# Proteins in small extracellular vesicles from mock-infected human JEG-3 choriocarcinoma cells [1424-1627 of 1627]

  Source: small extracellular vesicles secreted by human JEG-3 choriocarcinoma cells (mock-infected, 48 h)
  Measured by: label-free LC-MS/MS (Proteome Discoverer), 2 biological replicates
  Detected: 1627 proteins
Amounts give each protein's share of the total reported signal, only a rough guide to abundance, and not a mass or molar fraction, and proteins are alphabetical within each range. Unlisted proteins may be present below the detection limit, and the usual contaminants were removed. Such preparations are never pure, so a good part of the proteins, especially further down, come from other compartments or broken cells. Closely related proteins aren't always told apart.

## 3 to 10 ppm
Leucine-rich repeat-containing protein 57 (A0A3B3ISV5); ATP-binding cassette sub-family F member 1 (ABCF1): known location: cytoplasm and nucleus; Acetyl-CoA carboxylase 1 (ACACA): known location: cytoplasm and cytosol; Aconitate hydratase, mitochondrial (ACO2); Acetyl-coenzyme A synthetase, cytoplasmic (ACSS2): known location: cytoplasm and cytosol; Disintegrin and metalloproteinase domain-containing protein 9 (ADAM9); 4-trimethylaminobutyraldehyde dehydrogenase (ALDH9A1): known location: cytoplasm and cytosol; Annexin A6 (ANXA6): known location: cytoplasm and melanosome; Annexin A8-like protein 1 (ANXA8L1); AP-3 complex subunit beta-1 (AP3B1): known location: cytoplasmic vesicle and clathrin-coated vesicle membrane; ADP-ribosylation factor GTPase-activating protein 1 (ARFGAP1); Rho GDP-dissociation inhibitor 2 (ARHGDIB); Sodium/potassium-transporting ATPase subunit beta-3 (ATP1B3): known location: apical cell membrane and basolateral cell membrane; V-type proton ATPase subunit F (ATP6V1F): known location: cytoplasmic vesicle and secretory vesicle; Bcl-2-associated transcription factor 1 (BCLAF1); UPF0489 protein C5orf22 (C5orf22); Adenylyl cyclase-associated protein (CAP2); Caspase-3 (CASP3); E3 ubiquitin-protein ligase CBL (CBL); Cell cycle and apoptosis regulator protein 2 (CCAR2): known location: nucleus and cytoplasm; Coiled-coil domain-containing protein 9 (CCDC9); CCN family member 1 (CCN1): known location: secreted.
Cell division cycle 5-like protein (CDC5L): known location: nucleus and cytoplasm; Cadherin-5 (CDH5): known location: cell junction and adherens junction; Cadherin EGF LAG seven-pass G-type receptor 1 (CELSR1); Chromatin accessibility complex protein 1 (CHRAC1): known location: nucleus; Carboxymethylenebutenolidase homolog (CMBL): known location: cytoplasm and cytosol; Calponin (CNN2); COP9 signalosome complex subunit 7a (COPS7A); Oxygen-dependent coproporphyrinogen-III oxidase, mitochondrial (CPOX): known location: mitochondrion; Cleavage and polyadenylation specificity factor subunit 3 (CPSF3): known location: nucleus; Citrate synthase, mitochondrial (CS): known location: mitochondrion; Casein kinase II subunit beta (CSNK2B): known location: nucleus; Cysteine and glycine-rich protein 2 (CSRP2); Cytoplasmic FMR1-interacting protein 2 (CYFIP2); CYFIP-related Rac1 interactor A (CYRIA); Putative hydrolase DDAH2 (DDAH2): known location: cytoplasm and mitochondrion; Receptor protein-tyrosine kinase (DDR1); ATP-dependent RNA helicase DDX39A (DDX39A): known location: nucleus and cytoplasm; ATP-dependent RNA helicase DDX42 (DDX42): known location: cytoplasm and nucleus; 2-deoxy-D-ribose 5-phosphate aldolase (DERA); Dihydrolipoyl dehydrogenase, mitochondrial (DLD): known location: mitochondrion and nucleus; DNA (cytosine-5)-methyltransferase 3-like (DNMT3L): known location: nucleus; Dipeptidyl peptidase 4 (DPP4).
Dynein light intermediate chain (DYNC1LI1); Enoyl-CoA delta isomerase 1, mitochondrial (ECI1): known location: mitochondrion; Alpha-endosulfine (ENSA); Endogenous retrovirus group V member 1 Env polyprotein (ERVV-1): known location: membrane; Exosome complex component RRP45 (EXOSC9); Protein FAM98B (FAM98B): known location: nucleus and cytoplasm; Pre-mRNA 3'-end-processing factor FIP1 (FIP1L1): known location: nucleus; GDP-fucose protein O-fucosyltransferase 4 (FUT11): known location: endoplasmic reticulum; N-acetylgalactosamine kinase (GALK2); ADP-ribosylation factor-binding protein GGA1 (GGA1): known location: Golgi and endosome membrane; Glia maturation factor beta (GMFB); Glycogen synthase kinase-3 alpha (GSK3A); GTP-binding protein 1 (GTPBP1): known location: cytoplasm; Hepatocyte growth factor-regulated tyrosine kinase substrate (HGS); Non-histone chromosomal protein HMG-14 (HMGN1): known location: nucleus and cytoplasm; Hippocalcin-like protein 1 (HPCAL1): known location: membrane; Putative heat shock protein HSP 90-beta 4 (HSP90AB4P): known location: cytoplasm; Immunoglobulin superfamily member 3 (IGSF3): known location: membrane; Immunoglobulin superfamily member 8 (IGSF8): known location: cell membrane; Importin-4 (IPO4); Iron-responsive element-binding protein 2 (IREB2): known location: cytoplasm; Immunity-related GTPase family Q protein (IRGQ): known location: lysosome and cytoplasmic vesicle.
Junctional adhesion molecule C (JAM3): known location: cell membrane and cell junction; GTPase KRas (KRAS): known location: cell membrane and endomembrane system; EKC/KEOPS complex subunit LAGE3 (LAGE3): known location: cytoplasm and nucleus; La-related protein 1 (LARP1): known location: cytoplasm and cytoplasmic granule; La-related protein 7 (LARP7); Leucyl-cystinyl aminopeptidase (LNPEP): known location: cell membrane and secreted; Leucine-rich repeat flightless-interacting protein 2 (LRRFIP2); U6 snRNA-associated Sm-like protein LSm8 (LSM8); Epididymis-specific alpha-mannosidase (MAN2B2): known location: secreted; Beta-mannosidase (MANBA): known location: lysosome; Myristoylated alanine-rich C-kinase substrate (MARCKS): known location: cell membrane and cytoplasm; Methionine aminopeptidase 2 (METAP2); Alpha-1,3-mannosyl-glycoprotein 2-beta-N-acetylglucosaminyltransferase (MGAT1): known location: Golgi and cytoplasm; Coiled-coil domain-containing protein 58 (MIX23); 55 kDa erythrocyte membrane protein (MPP1); Myeloid-derived growth factor (MYDGF): known location: secreted and endoplasmic reticulum; Myoferlin (MYOF): known location: cell membrane and nucleus; Glutamine-dependent NAD(+) synthetase (NADSYN1); Nuclear cap-binding protein subunit 1 (NCBP1): known location: nucleus and cytoplasm; Nicastrin (NCSTN): known location: membrane and cytoplasmic vesicle membrane; Nectin-3 (NECTIN3): known location: cell membrane and postsynaptic cell membrane; NHL repeat-containing protein 2 (NHLRC2): known location: cytoplasm and cytosol.
NIF3-like protein 1 (NIF3L1): known location: cytoplasm and nucleus; Nucleotide triphosphate diphosphatase NUDT15 (NUDT15); FMR1-interacting protein NUFIP2 (NUFIP2): known location: nucleus and cytoplasm; Non-specific serine/threonine protein kinase (OXSR1); CTP:phosphoethanolamine cytidylyltransferase (PCYT2); Programmed cell death protein 10 (PDCD10); Platelet-derived growth factor subunit A (PDGFA): known location: secreted; Xaa-Pro dipeptidase (PEPD); 6-phosphogluconolactonase (PGLS); Pleckstrin homology domain-containing family F member 1 (PLEKHF1); Pleiotropic regulator 1 (PLRG1); Plexin-D1 (PLXND1): known location: cell membrane and cell projection; Inorganic diphosphatase (PPA2); Peptidyl-prolyl cis-trans isomerase (PPIH); Protein phosphatase 1A (PPM1A): known location: nucleus and cytoplasm; Protein phosphatase 1F (PPM1F); Protein phosphatase 3 catalytic subunit alpha (PPP3CA): known location: cytoplasm and cell membrane; Prolyl endopeptidase (PREP): known location: cytoplasm; Transcriptional regulator protein Pur-beta (PURB): known location: nucleus; Paxillin (PXN); KH domain-containing RNA-binding protein QKI (QKI): known location: nucleus and cytoplasm; Ras-related protein Rab-4A (RAB4A): known location: membrane and cytoplasm.
Ras-related protein Rab-8A (RAB8A): known location: cell membrane and Golgi; Ras GTPase-activating protein 1 (RASA1): known location: cytoplasm; RNA-binding protein 25 (RBM25): known location: nucleus and cytoplasm; RNA-binding protein 3 (RBM3): known location: nucleus and cytoplasm; Rho-associated protein kinase 2 (ROCK2): known location: cytoplasm and cell membrane; 60S ribosomal protein L10 (RPL10); Large ribosomal subunit protein uL6 (RPL9): known location: cytoplasm; U3 small nucleolar RNA-interacting protein 2 (RRP9): known location: nucleus and nucleolus; RING1 and YY1-binding protein (RYBP): known location: nucleus and cytoplasm; Spliceosome associated factor 3, U4/U6 recycling protein (SART3): known location: nucleus and nucleoplasm; Protein transport protein sec16 (SEC16A); Serine hydroxymethyltransferase, mitochondrial (SHMT2): known location: mitochondrion and cytoplasm; Sialate O-acetylesterase (SIAE): known location: lysosome and cytoplasm; Phosphate carrier protein, mitochondrial (SLC25A3); ADP/ATP translocase 3 (SLC25A6): known location: mitochondrion and membrane; Equilibrative nucleoside transporter 1 (SLC29A1): known location: basolateral cell membrane and apical cell membrane; Probable global transcription activator SNF2L2 (SMARCA2); Structural maintenance of chromosomes protein 2 (SMC2): known location: nucleus and cytoplasm; Protein-lysine N-trimethyltransferase SMYD5 (SMYD5): known location: cytoplasm; U2 small nuclear ribonucleoprotein A' (SNRPA1): known location: nucleus; Sorting nexin-1 (SNX1): known location: endosome membrane and Golgi; Sorting nexin-3 (SNX3): known location: early endosome and cytoplasmic vesicle.
Sepiapterin reductase (SPR): known location: cytoplasm; Sorcin (SRI): known location: cytoplasm and sarcoplasmic reticulum membrane; Single-stranded DNA-binding protein, mitochondrial (SSBP1): known location: mitochondrion; Putative protein FAM10A5 (ST13P5): known location: cytoplasm; Signal transducing adapter molecule 1 (STAM): known location: cytoplasm and early endosome membrane; Serine/threonine-protein kinase 25 (STK25): known location: cytoplasm and Golgi; Transcription elongation factor SPT6 (SUPT6H): known location: nucleus; Nesprin-2 (SYNE2); Thyroid hormone receptor-associated protein 3 (THRAP3): known location: nucleus and nucleoplasm; DNA topoisomerase 2-alpha (TOP2A): known location: cytoplasm and nucleus; Transformer-2 protein homolog beta (TRA2B); Trafficking protein particle complex subunit 3 (TRAPPC3): known location: Golgi and endoplasmic reticulum; tRNA methyltransferase 10 homolog A (TRMT10A): known location: nucleus and nucleolus; Tumor susceptibility gene 101 protein (TSG101); Tubulin--tyrosine ligase-like protein 12 (TTLL12): known location: cytoplasm and midbody; UDP-N-acetylhexosamine pyrophosphorylase (UAP1): known location: cytoplasm and cytosol; Ubiquitin-associated protein 2 (UBAP2); Ubiquitin-associated protein 2-like (UBAP2L); Ubiquitin-conjugating enzyme E2 R2 (UBE2R2); Ubiquitin-conjugating enzyme E2 variant 2 (UBE2V2); Ubiquitin conjugation factor E4 B (UBE4B): known location: cytoplasm and nucleus; Ubiquitin-like domain-containing CTD phosphatase 1 (UBLCP1): known location: nucleus.
Non-selective voltage-gated ion channel VDAC1 (VDAC1): known location: mitochondrion and cell membrane; Vacuolar protein sorting-associated protein 45 (VPS45); Chromosome 6 open reading frame 55, isoform CRA_b (VTA1); WAS/WASL-interacting protein family member 2 (WIPF2): known location: cytoplasm and cytoskeleton; Transcriptional coactivator YAP1 (YAP1): known location: cytoplasm and nucleus; Zinc finger Ran-binding domain-containing protein 2 (ZRANB2): known location: nucleus.

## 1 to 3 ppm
Beta-centractin (ACTR1B): known location: cytoplasm and cytoskeleton; Aldo-keto reductase family 1 member A1 (AKR1A1): known location: cytoplasm and cytosol; cDNA FLJ60124, highly similar to Mitochondrial dicarboxylate carrier (B4DLN1); BAG family molecular chaperone regulator 1 (BAG1): known location: nucleus and cytoplasm; Protein bicaudal D homolog 2 (BICD2): known location: Golgi and cytoplasm; DNA helicase (CHD4); Protein canopy homolog 3 (CNPY3): known location: endoplasmic reticulum; Coactosin-like protein (COTL1): known location: cytoplasm and cytoskeleton; ATP-dependent RNA helicase DDX19B (DDX19B): known location: cytoplasm and nucleus; Zinc finger protein ubi-d4 (DPF2): known location: nucleus and cytoplasm; EEF1E1-BLOC1S5 readthrough (NMD candidate) (EEF1E1-BLOC1S5); Exosome complex component RRP43 (EXOSC8): known location: cytoplasm and nucleus; Protein FAM50B (FAM50B); Fibroblast growth factor receptor (FGFR1); Galactose-1-phosphate uridylyltransferase (GALT).
ADP-ribosylation factor-binding protein GGA3 (GGA3); 4-hydroxyphenylpyruvate dioxygenase-like protein (HPDL): known location: mitochondrion; Alpha-2-macroglobulin receptor-associated protein (LRPAP1): known location: rough endoplasmic reticulum lumen and endoplasmic reticulum; Metastasis-associated protein MTA2 (MTA2): known location: nucleus; Myosin-10 (MYH10): known location: cell projection and lamellipodium; Nectin-1 (NECTIN1): known location: cell membrane and cell junction; NudC domain-containing protein 1 (NUDCD1); Protocadherin gamma-B5 (PCDHGB5): known location: cell membrane; Plakophilin-3 (PKP3): known location: nucleus and cell junction; Thioredoxin-dependent peroxide reductase, mitochondrial (PRDX3): known location: mitochondrion and cytoplasm; 26S proteasome non-ATPase regulatory subunit 9 (PSMD9); Ras-related protein Rab-5B (RAB5B): known location: cell membrane and early endosome membrane; Rab GTPase-activating protein 1 (RABGAP1): known location: cytoplasm and cytosol; Rap1 GTPase-GDP dissociation stimulator 1 (RAP1GDS1): known location: cytoplasm and cytosol; RNA-binding protein 12 (RBM12): known location: nucleus.
Non-specific serine/threonine protein kinase (ROCK1); Small ribosomal subunit protein uS13 (RPS18): known location: cytoplasm; Protein sidekick-2 (SDK2): known location: cell membrane and synapse; Septin-10 (SEPTIN10): known location: cytoplasm and cytoskeleton; Thioredoxin, mitochondrial (TXN2): known location: mitochondrion; Ubiquitin-ribosomal protein eL40 fusion protein (UBA52): known location: cytoplasm and nucleus; Ubiquitin-conjugating enzyme E2 A (UBE2A): known location: late endosome and lysosome; Ubiquitin-conjugating enzyme E2 E1 (UBE2E1); Vacuolar protein sorting-associated protein 28 homolog (VPS28); Tyrosine-protein kinase (YES1).

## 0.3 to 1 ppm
Beta-enolase (ENO3); Glutamate--cysteine ligase (GCLC); mRNA (guanine-N(7))-methyltransferase (RNMT); CCA tRNA nucleotidyltransferase 1, mitochondrial (TRNT1).